**SMPX (small muscle protein, X-linked) in Equus caballus [ENSECAP00000016496]**

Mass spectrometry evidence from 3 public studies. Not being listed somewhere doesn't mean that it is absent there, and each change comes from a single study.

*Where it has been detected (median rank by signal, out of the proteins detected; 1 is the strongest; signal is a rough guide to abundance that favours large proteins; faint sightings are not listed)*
- left atrium  #430 of 3100 (3 studies, 220 to 670)
- right ventricle  #540 of 4600 (1 study)
- left ventricle  #510 of 3600 (2 studies, 480 to 530)
- right atrium  #590 of 3900 (2 studies, 580 to 600)